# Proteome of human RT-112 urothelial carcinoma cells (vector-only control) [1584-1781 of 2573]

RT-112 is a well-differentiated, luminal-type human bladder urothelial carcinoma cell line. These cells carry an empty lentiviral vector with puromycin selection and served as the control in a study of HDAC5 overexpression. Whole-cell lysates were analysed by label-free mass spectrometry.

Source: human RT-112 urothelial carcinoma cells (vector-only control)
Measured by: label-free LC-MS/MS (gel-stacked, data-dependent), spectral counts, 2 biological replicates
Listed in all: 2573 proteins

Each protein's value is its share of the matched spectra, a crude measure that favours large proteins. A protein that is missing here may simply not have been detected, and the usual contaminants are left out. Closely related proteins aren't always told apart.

1584. SUCLG1, Succinate--CoA ligase [ADP/GDP-forming] subunit alpha, mitochondrial  0.016%
1585. ARFRP1, ADP-ribosylation factor-related protein 1  0.016%
1586. ANP32B, Acidic leucine-rich nuclear phosphoprotein 32 family member B  0.016%
1587. SLC44A1, Choline transporter-like protein 1  0.016%
1588. S100A11, Protein S100-A11  0.016%
1589. ISYNA1, Inositol-3-phosphate synthase 1  0.016%
1590. ABI1, Abl interactor 1  0.016%
1591. WRNIP1, ATPase WRNIP1  0.016%
1592. VAV2, Guanine nucleotide exchange factor VAV2  0.016%
1593. SRM, Spermidine synthase  0.016%
1594. RHOT2, Mitochondrial Rho GTPase 2  0.016%
1595. RPAP3, RNA polymerase II-associated protein 3  0.016%
1596. ACOX3, Peroxisomal acyl-coenzyme A oxidase 3  0.016%
1597. RRP1B, Ribosomal RNA processing protein 1 homolog B  0.016%
1598. NUP188, Nucleoporin NUP188  0.016%
1599. SCFD2, Sec1 family domain-containing protein 2  0.016%
1600. FEN1, Flap endonuclease 1  0.016%
1601. SEC61A1, Protein transport protein Sec61 subunit alpha isoform 1  0.016%
1602. DUT, Deoxyuridine 5'-triphosphate nucleotidohydrolase, mitochondrial  0.016%
1603. BSG, Basigin  0.016%
1604. EXOC2, Exocyst complex component 2  0.016%
1605. TMED9, Transmembrane emp24 domain-containing protein 9  0.016%
1606. TEX10, Testis-expressed protein 10  0.016%
1607. AP1M1, AP-1 complex subunit mu-1  0.016%
1608. OGT, UDP-N-acetylglucosamine--peptide N-acetylglucosaminyltransferase 110 kDa subunit  0.016%
1609. DHRS4, Dehydrogenase/reductase SDR family member 4  0.016%
1610. GTF3C3, General transcription factor 3C polypeptide 3  0.016%
1611. CRTAP, Cartilage-associated protein  0.016%
1612. GLB1, Beta-galactosidase  0.016%
1613. TOP2B, DNA topoisomerase 2-beta  0.016%
1614. SEC24B, Protein transport protein Sec24B  0.016%
1615. ERAP1, Endoplasmic reticulum aminopeptidase 1  0.016%
1616. UBE4A, Ubiquitin conjugation factor E4 A  0.016%
1617. MAN2A1, Alpha-mannosidase 2  0.016%
1618. RBM17, Splicing factor 45  0.016%
1619. RUFY1, RUN and FYVE domain-containing protein 1  0.016%
1620. INTS3, Integrator complex subunit 3  0.016%
1621. NAGLU, Alpha-N-acetylglucosaminidase  0.014%, found in 1 of 2
1622. PSMG1, Proteasome assembly chaperone 1  0.014%
1623. ARHGDIB, Rho GDP-dissociation inhibitor 2  0.014%
1624. TOP2A, DNA topoisomerase 2-alpha  0.014%
1625. DOCK7, Dedicator of cytokinesis protein 7  0.014%
1626. XPNPEP1, Xaa-Pro aminopeptidase 1  0.014%
1627. MAP4, Microtubule-associated protein 4  0.014%
1628. AMPD2, AMP deaminase 2  0.014%
1629. NDUFV2, NADH dehydrogenase [ubiquinone] flavoprotein 2, mitochondrial  0.014%
1630. RRS1, Ribosome biogenesis regulatory protein homolog  0.014%
1631. MCTS1, Malignant T-cell-amplified sequence 1  0.014%
1632. ARHGEF2, Rho guanine nucleotide exchange factor 2  0.014%
1633. FTSJ3, pre-rRNA 2'-O-ribose RNA methyltransferase FTSJ3  0.014%
1634. DDX50, ATP-dependent RNA helicase DDX50  0.014%
1635. RPL27, Large ribosomal subunit protein eL27  0.014%
1636. ASS1, Argininosuccinate synthase  0.014%
1637. ERGIC2, Endoplasmic reticulum-Golgi intermediate compartment protein 2  0.014%
1638. SP100, Nuclear autoantigen Sp-100  0.014%
1639. AGO2, Protein argonaute-2  0.014%
1640. TARBP1, tRNA (guanosine(18)-2'-O)-methyltransferase TARBP1  0.014%
1641. HIBADH, 3-hydroxyisobutyrate dehydrogenase, mitochondrial  0.014%
1642. RO60, RNA-binding protein RO60  0.014%
1643. MRPL12, Large ribosomal subunit protein bL12m  0.014%
1644. SNX6, Sorting nexin-6  0.014%
1645. MON2, Protein MON2 homolog  0.014%
1646. GNL1, Guanine nucleotide-binding protein-like 1  0.014%
1647. DUOX1, Dual oxidase 1  0.014%
1648. GRIPAP1, GRIP1-associated protein 1  0.014%
1649. PCDH1, Protocadherin-1  0.014%
1650. NPEPL1, Probable aminopeptidase NPEPL1  0.014%
1651. TRA2A, Transformer-2 protein homolog alpha  0.014%
1652. USP15, Ubiquitin carboxyl-terminal hydrolase 15  0.014%
1653. CNOT9, CCR4-NOT transcription complex subunit 9  0.014%
1654. RPL37A, Large ribosomal subunit protein eL43  0.014%
1655. PCBD1, Pterin-4-alpha-carbinolamine dehydratase  0.014%
1656. SQLE, Squalene monooxygenase  0.014%
1657. UBE2I, SUMO-conjugating enzyme UBC9  0.014%
1658. OSBPL9, Oxysterol-binding protein-related protein 9  0.014%
1659. TTI2, TELO2-interacting protein 2  0.014%
1660. NELFB, Negative elongation factor B  0.014%
1661. PPIC, Peptidyl-prolyl cis-trans isomerase C  0.014%
1662. WDR4, tRNA (guanine-N(7)-)-methyltransferase non-catalytic subunit WDR4  0.014%
1663. ZMYM3, Zinc finger MYM-type protein 3  0.014%
1664. CAV2, Caveolin-2  0.014%
1665. MCMBP, Mini-chromosome maintenance complex-binding protein  0.014%
1666. MGST3, Glutathione S-transferase 3, mitochondrial  0.014%
1667. HDAC3, Histone deacetylase 3  0.014%
1668. LARP4, La-related protein 4  0.014%
1669. STRN4, Striatin-4  0.014%
1670. SH3GLB1, Endophilin-B1  0.014%
1671. ARL6IP5, PRA1 family protein 3  0.014%
1672. RPS24, Small ribosomal subunit protein eS24  0.014%
1673. NDUFA4, Cytochrome c oxidase subunit NDUFA4  0.014%
1674. DOLPP1, Dolichyldiphosphatase 1  0.014%
1675. RPL32, Large ribosomal subunit protein eL32  0.014%
1676. NUFIP2, FMR1-interacting protein NUFIP2  0.014%
1677. CLPTM1, Putative lipid scramblase CLPTM1  0.014%
1678. ATAD2, ATPase family AAA domain-containing protein 2  0.014%
1679. COPS8, COP9 signalosome complex subunit 8  0.014%
1680. SUGP2, SURP and G-patch domain-containing protein 2  0.014%
1681. AGPAT3, 1-acyl-sn-glycerol-3-phosphate acyltransferase gamma  0.014%
1682. COG4, Conserved oligomeric Golgi complex subunit 4  0.014%
1683. NFYC, Nuclear transcription factor Y subunit gamma  0.014%
1684. NIPSNAP1, Protein NipSnap homolog 1  0.014%
1685. LAMP1, Lysosome-associated membrane glycoprotein 1  0.014%
1686. CUL3, Cullin-3  0.014%
1687. UBE2M, NEDD8-conjugating enzyme Ubc12  0.014%
1688. POP1, Ribonucleases P/MRP protein subunit POP1  0.014%
1689. BLMH, Bleomycin hydrolase  0.014%
1690. CARM1, Histone-arginine methyltransferase CARM1  0.014%
1691. TBCD, Tubulin-specific chaperone D  0.014%
1692. LACTB2, Endoribonuclease LACTB2  0.014%
1693. SH3GL1, Endophilin-A2  0.014%
1694. ARMC8, Armadillo repeat-containing protein 8  0.014%
1695. ELP3, Elongator complex protein 3  0.014%
1696. PRPSAP1, Phosphoribosyl pyrophosphate synthase-associated protein 1  0.014%
1697. RAB4A, Ras-related protein Rab-4A  0.014%
1698. EBNA1BP2, Probable rRNA-processing protein EBP2  0.014%
1699. SH3GLB2, Endophilin-B2  0.014%
1700. MSI2, RNA-binding protein Musashi homolog 2  0.014%
1701. RAC1, Ras-related C3 botulinum toxin substrate 1  0.014%
1702. MPHOSPH8, M-phase phosphoprotein 8  0.014%
1703. CRABP2, Cellular retinoic acid-binding protein 2  0.014%
1704. YME1L1, ATP-dependent zinc metalloprotease YME1L1  0.014%
1705. ZNG1A, Zinc-regulated GTPase metalloprotein activator 1A  0.014%
1706. PCCA, Propionyl-CoA carboxylase alpha chain, mitochondrial  0.014%
1707. CDC73, Parafibromin  0.014%
1708. TSPO, Translocator protein  0.014%
1709. NDUFB10, NADH dehydrogenase [ubiquinone] 1 beta subcomplex subunit 10  0.014%
1710. GRB2, Growth factor receptor-bound protein 2  0.014%
1711. PLCD3, 1-phosphatidylinositol 4,5-bisphosphate phosphodiesterase delta-3  0.014%
1712. RRM2, Ribonucleoside-diphosphate reductase subunit M2  0.014%
1713. MMAB, Corrinoid adenosyltransferase MMAB  0.014%
1714. MORC3, MORC family CW-type zinc finger protein 3  0.014%
1715. POLR1C, DNA-directed RNA polymerases I and III subunit RPAC1  0.014%
1716. GNPNAT1, Glucosamine 6-phosphate N-acetyltransferase  0.014%
1717. WDR12, Ribosome biogenesis protein WDR12  0.014%
1718. DHRS7, Dehydrogenase/reductase SDR family member 7  0.014%
1719. EIF4E, Eukaryotic translation initiation factor 4E  0.014%
1720. ABHD12, Lysophosphatidylserine lipase ABHD12  0.014%
1721. MPG, DNA-3-methyladenine glycosylase  0.014%
1722. NUP50, Nuclear pore complex protein Nup50  0.014%
1723. PAIP1, Polyadenylate-binding protein-interacting protein 1  0.014%
1724. RPL7L1, Ribosomal protein uL30-like  0.014%
1725. LYPD3, Ly6/PLAUR domain-containing protein 3  0.014%
1726. GNA13, Guanine nucleotide-binding protein subunit alpha-13  0.014%
1727. TOM1L2, TOM1-like protein 2  0.014%
1728. DPF2, Zinc finger protein ubi-d4  0.014%
1729. ATP9A, Probable phospholipid-transporting ATPase IIA  0.014%
1730. COL12A1, Collagen alpha-1(XII) chain  0.014%
1731. ABCF1, ATP-binding cassette sub-family F member 1  0.014%
1732. BAZ1A, Bromodomain adjacent to zinc finger domain protein 1A  0.014%
1733. LIG3, DNA ligase 3  0.014%
1734. IPO11, Importin-11  0.014%
1735. STAT6, Signal transducer and activator of transcription 6  0.014%
1736. ERAL1, GTPase Era, mitochondrial  0.014%
1737. NEDD8, Ubiquitin-like protein NEDD8  0.014%
1738. TBC1D15, TBC1 domain family member 15  0.014%
1739. TOMM22, Mitochondrial import receptor subunit TOM22 homolog  0.014%
1740. RRP1, Ribosomal RNA processing protein 1 homolog A  0.014%
1741. SEL1L, Protein sel-1 homolog 1  0.014%
1742. TTI1, TELO2-interacting protein 1 homolog  0.014%
1743. IK, Protein Red  0.014%
1744. NT5DC2, 5'-nucleotidase domain-containing protein 2  0.014%
1745. MFSD10, Major facilitator superfamily domain-containing protein 10  0.014%
1746. GGH, Gamma-glutamyl hydrolase  0.014%
1747. BCAP31, B-cell receptor-associated protein 31  0.014%
1748. HSD17B11, Estradiol 17-beta-dehydrogenase 11  0.014%
1749. PRKRA, Interferon-inducible double-stranded RNA-dependent protein kinase activator A  0.014%
1750. PI4KA, Phosphatidylinositol 4-kinase alpha  0.014%
1751. AHSA1, Activator of 90 kDa heat shock protein ATPase homolog 1  0.014%
1752. LAS1L, Ribosomal biogenesis protein LAS1L  0.014%
1753. ALOX5, Polyunsaturated fatty acid 5-lipoxygenase  0.014%
1754. LRBA, Lipopolysaccharide-responsive and beige-like anchor protein  0.014%
1755. SUN1, SUN domain-containing protein 1  0.014%
1756. TRRAP, Transformation/transcription domain-associated protein  0.014%
1757. NDRG2, Protein NDRG2  0.014%
1758. PMM2, Phosphomannomutase 2  0.014%
1759. CISD1, CDGSH iron-sulfur domain-containing protein 1  0.014%
1760. SUMF2, Inactive C-alpha-formylglycine-generating enzyme 2  0.014%
1761. ALCAM, CD166 antigen  0.014%
1762. TIMMDC1, Complex I assembly factor TIMMDC1, mitochondrial  0.014%
1763. LSM7, U6 snRNA-associated Sm-like protein LSm7  0.014%
1764. SMARCB1, SWI/SNF-related matrix-associated actin-dependent regulator of chromatin subfamily B member 1  0.014%
1765. NOLC1, Nucleolar and coiled-body phosphoprotein 1  0.014%
1766. KIF2A, Kinesin-like protein KIF2A  0.014%
1767. TNFRSF21, Tumor necrosis factor receptor superfamily member 21  0.014%
1768. RRAS2, Ras-related protein R-Ras2  0.014%
1769. ARHGAP35, Rho GTPase-activating protein 35  0.014%
1770. QSOX2, Sulfhydryl oxidase 2  0.014%
1771. EEFSEC, Selenocysteine-specific elongation factor  0.014%
1772. ZFR, Zinc finger RNA-binding protein  0.014%
1773. SEC16A, Protein transport protein Sec16A  0.014%
1774. DHX36, ATP-dependent DNA/RNA helicase DHX36  0.014%
1775. ARL8B, ADP-ribosylation factor-like protein 8B  0.014%
1776. AAMP, Angio-associated migratory cell protein  0.014%
1777. CUTA, Protein CutA  0.014%
1778. LAMB1, Laminin subunit beta-1  0.014%
1779. LIPA, Lysosomal acid lipase/cholesteryl ester hydrolase  0.014%
1780. MRPL48, Large ribosomal subunit protein mL48  0.014%
1781. MRPL28, Large ribosomal subunit protein bL28m  0.014%